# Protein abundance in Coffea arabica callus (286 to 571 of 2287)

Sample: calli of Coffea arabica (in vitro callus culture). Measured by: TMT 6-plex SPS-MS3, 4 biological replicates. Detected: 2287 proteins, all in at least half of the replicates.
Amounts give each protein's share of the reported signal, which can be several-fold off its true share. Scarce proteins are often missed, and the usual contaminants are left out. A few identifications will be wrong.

| rank | gene or accession | name | organism | share (%) |
| --- | --- | --- | --- | --- |
| 286 | CDP15036 | 26S proteasome non-ATPase regulatory subunit 6 homolog |  | 0.079 |
| 287 | CDP13574 | Phosphoglycerate kinase, chloroplastic |  | 0.079 |
| 288 | CDO98982 |  |  | 0.079 |
| 289 | CDP05567 | Probable L-gulonolactone oxidase 6 |  | 0.079 |
| 290 | CDP10745 | 12-oxophytodienoate reductase 1 |  | 0.079 |
| 291 | CDP18531 | 40S ribosomal protein S2-2 |  | 0.078 |
| 292 | CDP03289 | Probable lactoylglutathione lyase, chloroplastic |  | 0.078 |
| 293 | CDP00492 | Heat shock protein 90-5, chloroplastic |  | 0.078 |
| 294 | CDP05917 | Vesicle-fusing ATPase |  | 0.078 |
| 295 | CDP03304 |  |  | 0.078 |
| 296 | CDO97778 | 26S proteasome regulatory subunit 7 homolog A |  | 0.078 |
| 297 | CDP04036 |  |  | 0.078 |
| 298 | CDP17859 | Oxygen-evolving enhancer protein 2, chloroplastic |  | 0.078 |
| 299 | CDP15963 | ATP-dependent zinc metalloprotease FTSH 2, chloroplastic |  | 0.078 |
| 300 | CDP04069 | Protein TIC110, chloroplastic |  | 0.077 |
| 301 | CDP00197 | MLP-like protein 423 |  | 0.077 |
| 302 | CDP04931 | TOM1-like protein 1 |  | 0.077 |
| 303 | CDP11494 | Universal stress protein A-like protein |  | 0.077 |
| 304 | CDO98085 | Aromatic aminotransferase ISS1 |  | 0.077 |
| 305 | CDP11182 | Serine hydroxymethyltransferase 4 |  | 0.076 |
| 306 | CDP16992 |  |  | 0.076 |
| 307 | CDO98809 |  |  | 0.076 |
| 308 | CDP03787 |  |  | 0.076 |
| 309 | CDO97225 |  |  | 0.076 |
| 310 | CDP20651 | V-type proton ATPase subunit a3 |  | 0.076 |
| 311 | CDP17861 | 2,3-bisphosphoglycerate-independent phosphoglycerate mutase |  | 0.075 |
| 312 | CDP17295 | Obg-like ATPase 1 |  | 0.075 |
| 313 | CDO97700 | 3-phosphoshikimate 1-carboxyvinyltransferase, chloroplastic |  | 0.075 |
| 314 | CDP20929 |  |  | 0.075 |
| 315 | CDO97061 |  |  | 0.075 |
| 316 | CDP02702 |  |  | 0.075 |
| 317 | CDP11462 | Probable glutathione S-transferase |  | 0.075 |
| 318 | CDP14027 |  |  | 0.074 |
| 319 | CDP01813 |  |  | 0.074 |
| 320 | CDP13449 | Omega-amidase, chloroplastic |  | 0.074 |
| 321 | CDP09731 | Alcohol dehydrogenase-like 7 |  | 0.073 |
| 322 | psbD | Photosystem II D2 protein | Coffea arabica | 0.073 |
| 323 | CDP19696 | 40S ribosomal protein S7 |  | 0.073 |
| 324 | P80269 | NADH dehydrogenase [ubiquinone] iron-sulfur protein 8, mitochondrial | Solanum tuberosum | 0.073 |
| 325 | CDP00589 | Putative late blight resistance protein homolog R1A-10 |  | 0.072 |
| 326 | psaA | Photosystem I P700 chlorophyll a apoprotein A1 | Coffea arabica | 0.072 |
| 327 | CDP20306 | Eukaryotic translation initiation factor 3 subunit I |  | 0.072 |
| 328 | CDP03810 |  |  | 0.072 |
| 329 | CDO99579 | Proline iminopeptidase |  | 0.072 |
| 330 | CDO99572 | Clathrin light chain 1 |  | 0.071 |
| 331 | CDO98385 | Elongation factor 1-alpha |  | 0.071 |
| 332 | CDP11278 | T-complex protein 1 subunit gamma |  | 0.071 |
| 333 | CDO98860 | Translationally-controlled tumor protein homolog |  | 0.071 |
| 334 | CDP06763 |  |  | 0.071 |
| 335 | CDO98315 | Glutamine synthetase nodule isozyme |  | 0.071 |
| 336 | CDP11801 | Peroxidase 3 |  | 0.07 |
| 337 | CDP15340 | Pyruvate kinase 2, cytosolic |  | 0.07 |
| 338 | CDO99096 | 40S ribosomal protein S3a |  | 0.07 |
| 339 | CDP01098 |  |  | 0.07 |
| 340 | CDP14387 | 60S ribosomal protein L7-4 |  | 0.069 |
| 341 | CDP05172 | Short-chain dehydrogenase TIC 32, chloroplastic |  | 0.069 |
| 342 | CDO98221 | 40S ribosomal protein S12 |  | 0.069 |
| 343 | CDO99617 |  |  | 0.069 |
| 344 | CDO97092 | 4-hydroxy-3-methylbut-2-enyl diphosphate reductase, chloroplastic |  | 0.069 |
| 345 | CDP07609 | Serpin-ZX |  | 0.069 |
| 346 | CDP04718 | Alcohol dehydrogenase 1 |  | 0.069 |
| 347 | CDP11250 | Glycine cleavage system H protein 2, mitochondrial |  | 0.069 |
| 348 | CDP14844 | Probable aldehyde dehydrogenase |  | 0.068 |
| 349 | CDO99782 | Glycerol-3-phosphate dehydrogenase SDP6, mitochondrial |  | 0.068 |
| 350 | CDP05012 | Cytochrome b5 isoform E |  | 0.068 |
| 351 | CDP14814 | ADP,ATP carrier protein 3, mitochondrial |  | 0.068 |
| 352 | CDP04901 | 40S ribosomal protein S28 |  | 0.068 |
| 353 | CDP05639 | ABC transporter C family member 2 |  | 0.067 |
| 354 | CDP10756 | Premnaspirodiene oxygenase |  | 0.067 |
| 355 | CDP06727 | Syntaxin-71 |  | 0.067 |
| 356 | CDP04033 | 60S ribosomal protein L10 |  | 0.067 |
| 357 | CDP20358 | Probable aldo-keto reductase 2 |  | 0.066 |
| 358 | CDP06107 |  |  | 0.066 |
| 359 | CDP12640 | Probable caffeine synthase 4 |  | 0.066 |
| 360 | CDP09214 | Ran-binding protein 1 homolog a |  | 0.066 |
| 361 | CDO99889 | Copper transport protein CCH |  | 0.066 |
| 362 | CDP16197 |  |  | 0.066 |
| 363 | CDO99454 | 26S proteasome non-ATPase regulatory subunit 1 homolog A |  | 0.066 |
| 364 | CDP10698 | Germin-like protein subfamily 1 member 14 |  | 0.065 |
| 365 | CDP12854 | 26S proteasome non-ATPase regulatory subunit 12 homolog A |  | 0.065 |
| 366 | CDP07460 | Probable cysteine protease RD21C |  | 0.065 |
| 367 | CDO98394 | T-complex protein 1 subunit delta |  | 0.065 |
| 368 | CDP07265 | Dolichyl-diphosphooligosaccharide--protein glycosyltransferase subunit 1A |  | 0.065 |
| 369 | CDP05823 | 60S ribosomal protein L8 |  | 0.065 |
| 370 | CDP05068 | Probable pectinesterase/pectinesterase inhibitor 34 |  | 0.065 |
| 371 | CDP05219 | Membrane steroid-binding protein 2 |  | 0.065 |
| 372 | CDO97058 | Glucan endo-1,3-beta-D-glucosidase |  | 0.064 |
| 373 | CDP02499 | Triacylglycerol lipase OBL1 |  | 0.064 |
| 374 | CDP03312 | Peroxisomal fatty acid beta-oxidation multifunctional protein AIM1 |  | 0.064 |
| 375 | CDP05305 |  |  | 0.064 |
| 376 | CDP03242 | Arginine--tRNA ligase, chloroplastic/mitochondrial |  | 0.064 |
| 377 | CDP08001 |  |  | 0.064 |
| 378 | CDP20822 | Kunitz trypsin inhibitor 5 |  | 0.064 |
| 379 | CDP09749 |  |  | 0.064 |
| 380 | CDP01995 | Gamma carbonic anhydrase 1, mitochondrial |  | 0.064 |
| 381 | CDP02111 | Carbonic anhydrase, chloroplastic |  | 0.064 |
| 382 | CDP13663 |  |  | 0.063 |
| 383 | CDP08269 | UDP-sulfoquinovose synthase, chloroplastic |  | 0.063 |
| 384 | CDP16161 | Aspartate aminotransferase, cytoplasmic |  | 0.063 |
| 385 | CDP07623 | Cytochrome P450 87A3 |  | 0.063 |
| 386 | CDP06010 | EP1-like glycoprotein 2 |  | 0.063 |
| 387 | CDO98847 | Glyoxysomal fatty acid beta-oxidation multifunctional protein MFP-a |  | 0.063 |
| 388 | CDO98106 |  |  | 0.063 |
| 389 | CDP03694 |  |  | 0.062 |
| 390 | CDP02195 | Hypersensitive-induced response protein 1 |  | 0.062 |
| 391 | CDP06142 |  |  | 0.062 |
| 392 | CDP00960 | Phosphoenolpyruvate carboxykinase (ATP) 1 |  | 0.062 |
| 393 | CDP20628 | Protein EXORDIUM-like 2 |  | 0.062 |
| 394 | CDP08010 | Glutathione S-transferase U7 |  | 0.062 |
| 395 | CDP08484 |  |  | 0.062 |
| 396 | CDP13268 | T-complex protein 1 subunit epsilon |  | 0.062 |
| 397 | CDP17143 | Fructokinase-2 |  | 0.061 |
| 398 | CDP13902 |  |  | 0.061 |
| 399 | CDP00021 |  |  | 0.061 |
| 400 | CDP04109 | Plasma membrane-associated cation-binding protein 1 |  | 0.061 |
| 401 | CDP06817 | Probable prefoldin subunit 4 |  | 0.061 |
| 402 | CDP06551 | Universal stress protein PHOS32 |  | 0.061 |
| 403 | CDP14114 | Villin-4 |  | 0.061 |
| 404 | CDP14668 | Valine--tRNA ligase, chloroplastic/mitochondrial 2 |  | 0.061 |
| 405 | CDO99108 | 1,2-dihydroxy-3-keto-5-methylthiopentene dioxygenase 2 |  | 0.061 |
| 406 | CDP02570 | Subtilisin-like protease SBT1.7 |  | 0.06 |
| 407 | CDP01341 | Succinate dehydrogenase subunit 5, mitochondrial |  | 0.06 |
| 408 | CDP06462 | AMP deaminase |  | 0.06 |
| 409 | CDP06438 | Ferritin-1, chloroplastic |  | 0.06 |
| 410 | CDP05887 | Protochlorophyllide reductase, chloroplastic |  | 0.06 |
| 411 | CDP09987 |  |  | 0.06 |
| 412 | CDP09630 | Bifunctional protein FolD 2 |  | 0.06 |
| 413 | CDP17000 | Proteasome subunit alpha type-2-B |  | 0.06 |
| 414 | CDP20990 |  |  | 0.06 |
| 415 | CDP22149 | Glycine-rich RNA-binding protein GRP1A |  | 0.059 |
| 416 | CDP11723 | Secretory carrier-associated membrane protein 4 |  | 0.059 |
| 417 | RBCS2 | Ribulose bisphosphate carboxylase small subunit, chloroplastic 2 | Nicotiana sylvestris | 0.059 |
| 418 | CDP16027 | Gamma aminobutyrate transaminase 3, chloroplastic |  | 0.059 |
| 419 | CDP09175 |  |  | 0.059 |
| 420 | CDP09190 | Peptidyl-prolyl cis-trans isomerase CYP18-3 |  | 0.059 |
| 421 | CDP19233 | Heat shock protein 90-6, mitochondrial |  | 0.059 |
| 422 | CDP17101 | Argininosuccinate lyase |  | 0.058 |
| 423 | CDP16397 |  |  | 0.058 |
| 424 | CDO99172 |  |  | 0.058 |
| 425 | CDP02799 | Allene oxide cyclase 3, chloroplastic |  | 0.058 |
| 426 | CDP12982 | Pyruvate kinase, cytosolic isozyme |  | 0.058 |
| 427 | CDP10213 |  |  | 0.058 |
| 428 | CDP13013 | Probable carboxylesterase 120 |  | 0.058 |
| 429 | CDP13403 | Haloacid dehalogenase-like hydrolase domain-containing protein Sgpp |  | 0.058 |
| 430 | rbcL | Ribulose bisphosphate carboxylase large chain | Borago officinalis | 0.058 |
| 431 | CDP01928 |  |  | 0.058 |
| 432 | CDO99130 | Pyruvate kinase isozyme A, chloroplastic |  | 0.058 |
| 433 | CDP15893 |  |  | 0.058 |
| 434 | CDP00311 | 40S ribosomal protein S9-2 |  | 0.058 |
| 435 | CDP17749 | Glutamate--tRNA ligase, cytoplasmic |  | 0.058 |
| 436 | CDP08974 | Calcium-transporting ATPase 4, endoplasmic reticulum-type |  | 0.058 |
| 437 | CDP19955 |  |  | 0.057 |
| 438 | CDO96912 | GDSL esterase/lipase At1g29670 |  | 0.057 |
| 439 | CDO99010 | Peroxiredoxin-2F, mitochondrial |  | 0.057 |
| 440 | CDP08351 | Protein ECERIFERUM 26-like |  | 0.057 |
| 441 | CDP19409 | Ricin B-like lectin R40G3 |  | 0.057 |
| 442 | CDO98444 | Serine/threonine-protein phosphatase 2A 65 kDa regulatory subunit A beta isoform |  | 0.057 |
| 443 | CDP04453 | Pyrophosphate--fructose 6-phosphate 1-phosphotransferase subunit beta 2 |  | 0.057 |
| 444 | CDP09904 | Elongation factor G-1, chloroplastic |  | 0.057 |
| 445 | CDP20139 | Ribulose bisphosphate carboxylase small chain SSU11A, chloroplastic |  | 0.057 |
| 446 | CDP05162 | rRNA 2'-O-methyltransferase fibrillarin 2 |  | 0.056 |
| 447 | CDP06782 | S-adenosylmethionine synthase 3 |  | 0.056 |
| 448 | CDP07308 |  |  | 0.056 |
| 449 | CDP03348 |  |  | 0.056 |
| 450 | CDP18792 | Aspartate aminotransferase, chloroplastic |  | 0.056 |
| 451 | CDO97576 | Transmembrane 9 superfamily member 1 |  | 0.056 |
| 452 | CDP00375 | 26S proteasome non-ATPase regulatory subunit 11 homolog |  | 0.056 |
| 453 | CDP21533 |  |  | 0.055 |
| 454 | CDP03612 | Probable aspartic proteinase GIP2 |  | 0.055 |
| 455 | CDP04201 | Isopentenyl-diphosphate Delta-isomerase II |  | 0.055 |
| 456 | CDP09071 | Oxysterol-binding protein-related protein 3C |  | 0.055 |
| 457 | CDO97631 |  |  | 0.055 |
| 458 | CDO97994 | RuBisCO large subunit-binding protein subunit beta, chloroplastic |  | 0.055 |
| 459 | CDP05357 |  |  | 0.054 |
| 460 | CDP06469 |  |  | 0.054 |
| 461 | CDP09056 | Probable aldo-keto reductase 2 |  | 0.054 |
| 462 | CDP16654 |  |  | 0.054 |
| 463 | CDP18988 | Cytochrome b-c1 complex subunit Rieske-2, mitochondrial |  | 0.054 |
| 464 | psbA | Photosystem II protein D1 | Coffea arabica | 0.054 |
| 465 | CDP10365 |  |  | 0.054 |
| 466 | CDP13317 | Lipoxygenase 6, chloroplastic |  | 0.054 |
| 467 | CDP20181 | UDP-arabinopyranose mutase 3 |  | 0.054 |
| 468 | CDP03238 | Profilin-1 |  | 0.054 |
| 469 | CDP04140 | Caltractin |  | 0.054 |
| 470 | CDO99412 | Dihydroxy-acid dehydratase, chloroplastic |  | 0.054 |
| 471 | CDO97229 | Basic secretory protease |  | 0.054 |
| 472 | CDP09371 | Dynamin-related protein 1E |  | 0.054 |
| 473 | CDP19913 | Probable cinnamyl alcohol dehydrogenase 9 |  | 0.054 |
| 474 | CDP05184 |  |  | 0.054 |
| 475 | CDP05996 | Protein DJ-1 homolog B |  | 0.054 |
| 476 | CDP07114 | Protein disulfide isomerase-like 1-4 |  | 0.053 |
| 477 | CDP14555 | SKP1-like protein 1A |  | 0.053 |
| 478 | CDP10227 | Eukaryotic translation initiation factor 5A-4 |  | 0.053 |
| 479 | CDP04007 | Glyoxylate/succinic semialdehyde reductase 1 |  | 0.053 |
| 480 | CDO99040 | Photosystem I reaction center subunit II, chloroplastic |  | 0.053 |
| 481 | CDP00263 |  |  | 0.053 |
| 482 | CDP05926 | Proton pump-interactor 3B |  | 0.053 |
| 483 | CDP20278 |  |  | 0.053 |
| 484 | CDO98178 | Glycerol kinase |  | 0.053 |
| 485 | CDP17067 |  |  | 0.053 |
| 486 | CDP08258 | Glycine dehydrogenase (decarboxylating), mitochondrial |  | 0.053 |
| 487 | CDP09035 | Heat shock 70 kDa protein 1 |  | 0.053 |
| 488 | CDP03876 | 60S ribosomal protein L13a-3 |  | 0.052 |
| 489 | CDP04847 |  |  | 0.052 |
| 490 | CDP05967 | 2-methylene-furan-3-one reductase |  | 0.052 |
| 491 | CDP17505 | Enoyl-[acyl-carrier-protein] reductase |  | 0.052 |
| 492 | CDP18382 | Superoxide dismutase |  | 0.052 |
| 493 | CDP10319 | Major allergen Pru ar 1 |  | 0.052 |
| 494 | psbC | Photosystem II CP43 reaction center protein | Coffea arabica | 0.052 |
| 495 | CDP04872 | Heat shock 70 kDa protein 15 |  | 0.052 |
| 496 | CDP12304 | Gibberellin-regulated protein 4 |  | 0.052 |
| 497 | CDP02128 | Peptidyl-prolyl cis-trans isomerase CYP38, chloroplastic |  | 0.052 |
| 498 | CDP12237 | Probable inactive purple acid phosphatase 27 |  | 0.051 |
| 499 | CDP09015 |  |  | 0.051 |
| 500 | CDP09755 |  |  | 0.051 |
| 501 | CDP04856 | UDP-glycosyltransferase 91D1 |  | 0.051 |
| 502 | CDP06325 | 60S ribosomal protein L4-1 |  | 0.051 |
| 503 | CDP15566 | T-complex protein 1 subunit beta |  | 0.051 |
| 504 | CDP08197 |  |  | 0.051 |
| 505 | CDP11359 | Aspartyl protease family protein At5g10770 |  | 0.051 |
| 506 | CDP04477 | Fumarylacetoacetase |  | 0.051 |
| 507 | CDP08198 | ATP-dependent 6-phosphofructokinase 7 |  | 0.051 |
| 508 | CDP18650 | Calcium-dependent protein kinase 32 |  | 0.05 |
| 509 | CDO99086 |  |  | 0.05 |
| 510 | TUFA | Elongation factor Tu, chloroplastic | Glycine max | 0.05 |
| 511 | CDP05035 | Luminal-binding protein 5 |  | 0.05 |
| 512 | CDP00087 | Very-long-chain enoyl-CoA reductase |  | 0.05 |
| 513 | atpE | ATP synthase epsilon chain, chloroplastic | Coffea arabica | 0.05 |
| 514 | CDO96949 | Triosephosphate isomerase, chloroplastic |  | 0.05 |
| 515 | CDP02939 | Xylose isomerase |  | 0.05 |
| 516 | CDP05711 | Protein disulfide isomerase-like 2-3 |  | 0.049 |
| 517 | CDP12035 | Probable aquaporin PIP1-2 |  | 0.049 |
| 518 | CDP19086 |  |  | 0.049 |
| 519 | CDO99575 |  |  | 0.049 |
| 520 | CDP15074 |  |  | 0.049 |
| 521 | CDP06028 |  |  | 0.049 |
| 522 | CDO98787 | Probable acyl-activating enzyme 5, peroxisomal |  | 0.049 |
| 523 | CDP03012 | Monothiol glutaredoxin-S6 |  | 0.049 |
| 524 | CDP12683 |  |  | 0.049 |
| 525 | CDP05127 | Protein SGT1 homolog |  | 0.049 |
| 526 | CDP03928 | NADPH-dependent alkenal/one oxidoreductase, chloroplastic |  | 0.049 |
| 527 | CDP06182 | Peroxisomal and mitochondrial division factor 2 |  | 0.049 |
| 528 | CDP03593 | Elongation factor Tu, mitochondrial |  | 0.049 |
| 529 | CDP18455 |  |  | 0.049 |
| 530 | CDP03765 | 60S ribosomal protein L14-2 |  | 0.049 |
| 531 | CDP06894 | Germin-like protein 9-3 |  | 0.048 |
| 532 | CDO97586 | Ubiquitin-like domain-containing CTD phosphatase |  | 0.048 |
| 533 | CDP13717 | Fasciclin-like arabinogalactan protein 1 |  | 0.048 |
| 534 | CDP01406 |  |  | 0.048 |
| 535 | CDP20459 | Glutathione S-transferase U9 |  | 0.048 |
| 536 | CDP02505 |  |  | 0.048 |
| 537 | CDP17126 |  |  | 0.048 |
| 538 | CDP01094 | Phospho-2-dehydro-3-deoxyheptonate aldolase 1, chloroplastic |  | 0.048 |
| 539 | CDP13168 | Probable nucleoredoxin 1 |  | 0.048 |
| 540 | UPTG | Probable UDP-arabinopyranose mutase 1 | Zea mays | 0.047 |
| 541 | CDP04332 | Leucine aminopeptidase |  | 0.047 |
| 542 | CDP18238 | Universal stress protein PHOS34 |  | 0.047 |
| 543 | CDP13974 |  |  | 0.047 |
| 544 | CDP14998 | Gamma carbonic anhydrase-like 2, mitochondrial |  | 0.047 |
| 545 | CDO97512 |  |  | 0.047 |
| 546 | CDO96939 | Dirigent protein 21 |  | 0.047 |
| 547 | CDO98114 |  |  | 0.047 |
| 548 | CDP13375 | Glucose-6-phosphate 1-dehydrogenase, chloroplastic |  | 0.047 |
| 549 | SAHH | Adenosylhomocysteinase | Catharanthus roseus | 0.047 |
| 550 | CDP15929 |  |  | 0.047 |
| 551 | CDP10758 | Germacrene A hydroxylase |  | 0.047 |
| 552 | CDO97342 |  |  | 0.047 |
| 553 | CDP19299 | Alpha-N-acetylglucosaminidase |  | 0.046 |
| 554 | CDP18326 | Delta-aminolevulinic acid dehydratase 1, chloroplastic |  | 0.046 |
| 555 | CDO97019 | 26S proteasome regulatory subunit 10B homolog A |  | 0.046 |
| 556 | CDP17819 |  |  | 0.046 |
| 557 | CDP09484 |  |  | 0.046 |
| 558 | CDP08361 |  |  | 0.046 |
| 559 | CDP18574 | Pyruvate kinase, cytosolic isozyme |  | 0.046 |
| 560 | CDO98034 |  |  | 0.046 |
| 561 | CDP02115 | GDSL esterase/lipase At5g14450 |  | 0.046 |
| 562 | CDP01154 | Aminotransferase ALD1 homolog |  | 0.046 |
| 563 | CDP04491 | Inositol monophosphatase 3 |  | 0.046 |
| 564 | CDP02739 | 2-hydroxyacyl-CoA lyase |  | 0.046 |
| 565 | CDP10034 | ATP synthase subunit gamma, mitochondrial |  | 0.046 |
| 566 | CDP11888 | UDP-glycosyltransferase 71A16 |  | 0.046 |
| 567 | CDP14165 | S-formylglutathione hydrolase |  | 0.046 |
| 568 | CDP00490 |  |  | 0.045 |
| 569 | CDP19306 |  |  | 0.045 |
| 570 | CDP07601 |  |  | 0.045 |
| 571 | CDP09501 | Vesicle-associated protein 1-2 |  | 0.045 |